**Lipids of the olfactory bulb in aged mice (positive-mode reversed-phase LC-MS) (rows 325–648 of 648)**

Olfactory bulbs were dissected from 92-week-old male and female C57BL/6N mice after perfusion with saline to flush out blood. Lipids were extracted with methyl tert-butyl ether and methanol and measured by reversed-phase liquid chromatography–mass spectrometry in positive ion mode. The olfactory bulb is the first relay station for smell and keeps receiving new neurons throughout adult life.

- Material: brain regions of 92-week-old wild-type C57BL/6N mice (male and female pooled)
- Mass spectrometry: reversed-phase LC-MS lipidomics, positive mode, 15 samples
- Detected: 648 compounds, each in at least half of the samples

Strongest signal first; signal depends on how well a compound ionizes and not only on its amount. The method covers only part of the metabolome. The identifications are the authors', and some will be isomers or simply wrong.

| rank | molecule |
| --- | --- |
| 325 | TG 16:0_18:0_20:1 |
| 326 | TG 16:0_18:0_20:4 |
| 327 | PE P-40:1 or PE O-40:2 |
| 328 | LPC 15:0 |
| 329 | PE P-38:0 or PE O-38:1 |
| 330 | LPC 16:1 |
| 331 | PE 36:5 |
| 332 | TG O-56:13 |
| 333 | TG 14:0_16:0_18:1 |
| 334 | LPC 18:2 |
| 335 | TG 18:0_18:1_18:1 |
| 336 | PE 21:1 |
| 337 | PE P-37:1 or PE O-37:2 |
| 338 | PI 40:4 |
| 339 | TG 16:0_18:1_20:4 |
| 340 | TG 16:0_16:1_18:1 |
| 341 | PC 46:10 |
| 342 | PI-Cer d38:4;O |
| 343 | PC O-38:2 or PC P-38:1 |
| 344 | Cer 18:0;O2/18:0 |
| 345 | PS 38:2 |
| 346 | PC 33:1 |
| 347 | PC 22:1_18:2 |
| 348 | PS 42:10 |
| 349 | SM 34:1;O3 |
| 350 | PC 32:3 |
| 351 | PC 58:6 |
| 352 | TG 18:0_18:1_18:2 |
| 353 | PE 40:3 |
| 354 | PC 52:4 |
| 355 | HexCer 18:2;O2/23:0 |
| 356 | PE 37:1 |
| 357 | PC 39:2 |
| 358 | PC 37:7 |
| 359 | TG 16:0_22:4_22:6 |
| 360 | PC 39:4 |
| 361 | TG 16:0_16:0_20:4 |
| 362 | PC 22:0_20:4 |
| 363 | PC 35:2 |
| 364 | DG 16:0_20:3 |
| 365 | PE O-36:4 or PE P-36:3 |
| 366 | Cer 18:2;O2/21:0 |
| 367 | PE 38:7 |
| 368 | PE P-39:2 or PE O-39:3 |
| 369 | PC 41:7 |
| 370 | TG 16:0_20:4_22:6 |
| 371 | PC 42:4 |
| 372 | SM 32:1;O2 |
| 373 | Cer 18:1;O2/21:0 |
| 374 | HexCer 18:0;O2/24:0 |
| 375 | PC 15:0_18:2 |
| 376 | PE P-18:0_24:5 or PE O-18:1_24:5 |
| 377 | TG 18:0_18:1_22:6 |
| 378 | PC 41:3 |
| 379 | PC 44:7 |
| 380 | PC 44:8 |
| 381 | DG 20:1_20:4 |
| 382 | DG 32:1 |
| 383 | HexCer 18:0;O2/22:1 |
| 384 | LPE 17:0 |
| 385 | PC 35:4 |
| 386 | PS 42:2 |
| 387 | LPC 20:0 |
| 388 | PC 43:5 |
| 389 | CAR 16:1 |
| 390 | HexCer 18:2;O2/20:0 |
| 391 | PE 46:10 |
| 392 | PE 18:1_22:1 |
| 393 | Cer 18:2;O2/20:0 |
| 394 | PC 16:0_24:0 |
| 395 | BMP 18:1_22:6 |
| 396 | HexCer 18:1;O2/19:0 |
| 397 | PC 54:5 |
| 398 | HexCer 18:1;O2/26:1 |
| 399 | PS 42:4 |
| 400 | PG 38:6 |
| 401 | DG 34:2 |
| 402 | PC 58:12 |
| 403 | PS 42:1 |
| 404 | SHexCer 18:1;O2/23:1 |
| 405 | PS 41:1 |
| 406 | SM 33:1;O2 |
| 407 | PE 36:0 |
| 408 | Cer 37:1;O2 |
| 409 | SM 41:2;O2 |
| 410 | HexCer 18:2;O2/18:0 |
| 411 | TG 56:5 |
| 412 | SM 18:2;O2/20:0 |
| 413 | PI 37:4 |
| 414 | CAR 22:6 |
| 415 | PE 42:5 |
| 416 | TG 18:0_18:1_20:4 |
| 417 | PC O-55:6 or PC P-55:5 |
| 418 | LPE 16:1 |
| 419 | TG 18:1_18:1_18:2 |
| 420 | HexCer 18:0;O2/23:0 |
| 421 | PS 36:3 |
| 422 | PS 39:6 |
| 423 | PE P-18:1_24:1 or PE O-18:2_24:1 |
| 424 | DG 22:0_18:1 |
| 425 | PC 37:6 |
| 426 | TG 56:0 |
| 427 | PI 40:7 |
| 428 | PC 60:6 |
| 429 | PC 56:6 |
| 430 | PC 37:4 |
| 431 | PC 29:0 |
| 432 | SHexCer 18:1;O2/18:0;O |
| 433 | PE P-39:1 or PE O-39:2 |
| 434 | DG 18:1_22:1 |
| 435 | PC 15:0_20:4 |
| 436 | SM 42:4;O2 |
| 437 | PE 46:12 |
| 438 | LPC 22:4 |
| 439 | PC 52:6 |
| 440 | PC O-30:7 or PC P-30:6 |
| 441 | CE 20:4 |
| 442 | SHexCer 18:1;O2/20:0;O |
| 443 | DG 18:1_24:1 |
| 444 | TG 18:0_18:0_22:6 |
| 445 | PC 24:0_20:4 |
| 446 | PS 34:2 |
| 447 | PI 38:3 |
| 448 | TG 16:0_18:1_22:0 |
| 449 | PC 39:7 |
| 450 | TG 18:0_18:0_20:4 |
| 451 | DG 18:1_22:4 |
| 452 | PE O-34:0 |
| 453 | PG 38:5 |
| 454 | PC 35:3 |
| 455 | SM 44:2;O2 |
| 456 | PC 24:0_18:2 |
| 457 | HexCer 18:0;O2/18:0 |
| 458 | PC 28:4_28:4 |
| 459 | PC 56:10 |
| 460 | PI 38:1 |
| 461 | TG 18:0_22:6_22:6 |
| 462 | PC 43:2 |
| 463 | PC 17:1_18:2 |
| 464 | PE 22:0_18:1 |
| 465 | TG 44:0 |
| 466 | PE O-39:1 or PE P-39:0 |
| 467 | TG 46:1 |
| 468 | TG 18:1_18:1_22:6 |
| 469 | DG 24:0_18:1 |
| 470 | PE 41:7 |
| 471 | SHexCer 18:0;O2/24:1 |
| 472 | LPE 24:4 |
| 473 | PC 35:5 |
| 474 | PC 58:10 |
| 475 | TG 18:1_18:2_18:2 |
| 476 | TG 14:0_16:0_18:2 |
| 477 | LPC 14:0 |
| 478 | PC 54:7 |
| 479 | BMP 20:4_20:4 |
| 480 | TG 18:0_20:4_20:4 |
| 481 | CAR 20:1 |
| 482 | TG 16:0_17:0_18:0 |
| 483 | PC 16:0_9:0;CHO |
| 484 | CAR 18:2 |
| 485 | PI 36:5 |
| 486 | CAR 20:0 |
| 487 | PI 36:2 |
| 488 | PC O-39:2 or PC P-39:1 |
| 489 | PC 24:1_18:2 |
| 490 | LPC 19:0 |
| 491 | PE O-32:0 |
| 492 | TG 16:0_18:2_18:2 |
| 493 | Hex2Cer 18:1;O2/18:0 |
| 494 | Cer 18:0;O2/24:1 |
| 495 | HexCer 18:0;O2/20:0 |
| 496 | TG 16:0_18:2_22:6 |
| 497 | PC 42:0 |
| 498 | TG 16:0_18:1_22:5 |
| 499 | CAR 14:1 |
| 500 | CL 34:1_36:2 |
| 501 | TG 14:0_15:0_16:0 |
| 502 | LPE 20:0 |
| 503 | LPE 20:3 |
| 504 | LPC 20:1 |
| 505 | TG 18:1_20:4_22:6 |
| 506 | TG 49:1 |
| 507 | PC O-36:6 or PC P-36:5 |
| 508 | PC 37:3 |
| 509 | Cer 18:0;O2/22:0 |
| 510 | PC O-35:7 or PC P-35:6 |
| 511 | PC 46:12 |
| 512 | PS 42:6 |
| 513 | LPC 24:0 |
| 514 | PI 40:8 |
| 515 | LPC 20:3/0:0 |
| 516 | PC 43:1 |
| 517 | PC 44:9 |
| 518 | DG 16:0_22:6 |
| 519 | SM 36:3;O2 |
| 520 | PC 44:6 |
| 521 | PC 52:5 |
| 522 | DG 17:0_20:4 |
| 523 | PC P-36:5 or PC O-36:6 |
| 524 | TG 16:0_18:1_22:4 |
| 525 | PI-Cer d40:0;O |
| 526 | TG 18:0_18:1_20:3 |
| 527 | TG 16:0_18:2_20:5 |
| 528 | PC O-38:0 |
| 529 | CAR 12:0 |
| 530 | LPC 24:6 |
| 531 | LPE 18:2 |
| 532 | PC 56:4 |
| 533 | TG 58:1 |
| 534 | LPC 22:0 |
| 535 | Cer 18:1;O2/24:0 |
| 536 | SM 18:0;O2/23:0 |
| 537 | CL 32:0_36:2 |
| 538 | Sphingosine 20:1 |
| 539 | PS 44:9 |
| 540 | TG 18:1_18:2_22:6 |
| 541 | TG 15:0_16:0_18:2 |
| 542 | HexCer 17:1;O3/24:0;O |
| 543 | PC 56:7 |
| 544 | PC 43:4 |
| 545 | SHexCer 18:1;O2/22:1;O |
| 546 | PC O-40:5 or PC P-40:4 |
| 547 | TG 14:0_16:1_20:4 |
| 548 | PC 60:7 |
| 549 | TG 53:1 |
| 550 | TG 15:0_18:2_18:2 |
| 551 | Cer 18:1;O2/22:0 |
| 552 | LPC O-16:1 |
| 553 | LPC 22:1 |
| 554 | DG 17:0_18:1 |
| 555 | PC 17:0 |
| 556 | LPE 24:6 |
| 557 | DG 20:0_20:4 |
| 558 | TG 46:2 |
| 559 | LPC 24:1 |
| 560 | DG 23:0_18:1 |
| 561 | CAR 17:0 |
| 562 | HexCer d44:2 |
| 563 | PC O-29:6 or PC P-29:5 |
| 564 | CE 18:1 |
| 565 | PC 60:12 |
| 566 | LPE 22:1 |
| 567 | TG 18:1_22:6_22:6 |
| 568 | TG 18:1_18:1_22:0 |
| 569 | SHexCer 18:1;O2/26:1 |
| 570 | TG 42:0 |
| 571 | PE O-36:0 |
| 572 | TG 16:0_17:0_18:1 |
| 573 | HexCer 18:1;O2/26:0 |
| 574 | LPE 20:2 |
| 575 | TG 44:1 |
| 576 | SHexCer 18:0;O2/24:0 |
| 577 | TG 18:1_18:2_18:3 |
| 578 | Sphinganine 24:0 |
| 579 | HexCer d46:4 |
| 580 | Cer 18:2;O2/24:0 |
| 581 | PC 22:0_20:3 |
| 582 | LPE 24:5 |
| 583 | PC 43:6 |
| 584 | TG 16:0_18:2_20:4 |
| 585 | LPC 20:2 |
| 586 | TG 47:0 |
| 587 | TG 18:1_18:1_22:4 |
| 588 | HexCer 41:2;O2 |
| 589 | PC O-25:6 or PC P-25:5 |
| 590 | PC 45:7 |
| 591 | PC 40:4 |
| 592 | TG 16:0_18:2_18:3 |
| 593 | TG 56:4 |
| 594 | CAR 15:2 |
| 595 | PC O-31:6 or PC P-31:5 |
| 596 | SHexCer 18:1;O2/16:0 |
| 597 | LPE 22:3 |
| 598 | PC O-38:1 |
| 599 | LPC 23:0 |
| 600 | TG 40:0 |
| 601 | DG 18:2_18:2 |
| 602 | PC 40:8 |
| 603 | TG 48:3 |
| 604 | SM 40:4;O3 |
| 605 | Sphinganine 20:0 |
| 606 | PC 46:7 |
| 607 | LPE 26:6 |
| 608 | TG 8:0_12:0_12:0 |
| 609 | TG 52:5 |
| 610 | Sphinganine 25:0 |
| 611 | TG 18:1_18:1_24:0 |
| 612 | TG 58:4 |
| 613 | Cer 18:1;O2/24:3 |
| 614 | LPC O-18:2 |
| 615 | Cer 20:1;O2/24:1 |
| 616 | CAR 22:4 |
| 617 | LPC O-18:0 |
| 618 | TG 50:3 |
| 619 | LPC O-18:1 |
| 620 | Cer 18:0;O2/24:0 |
| 621 | PC 58:11 |
| 622 | TG 15:0_16:1_18:2 |
| 623 | PC 45:5 |
| 624 | PS 24:0_18:1 |
| 625 | CE 18:4 |
| 626 | PE 23:1 |
| 627 | Cer 18:1;O2/26:0 |
| 628 | CE 20:5 |
| 629 | PC 43:0 |
| 630 | TG 18:1_18:2_22:0 |
| 631 | LPE 22:2 |
| 632 | TG 17:0_18:1_18:1 |
| 633 | Cer 18:0;O2/23:0 |
| 634 | CAR 10:0 |
| 635 | TG 51:3 |
| 636 | TG 44:2 |
| 637 | PE P-18:0_22:0 or PE O-18:1_22:0 |
| 638 | PC 44:0 |
| 639 | CE 18:2 |
| 640 | PC O-44:5 or PC P-44:4 |
| 641 | TG 42:1 |
| 642 | PE O-38:0 |
| 643 | TG 18:0_18:1_20:1 |
| 644 | PC 46:1 |
| 645 | PC 48:1 |
| 646 | PS 42:5 |
| 647 | TG 40:1 |
| 648 | LPE 21:0 |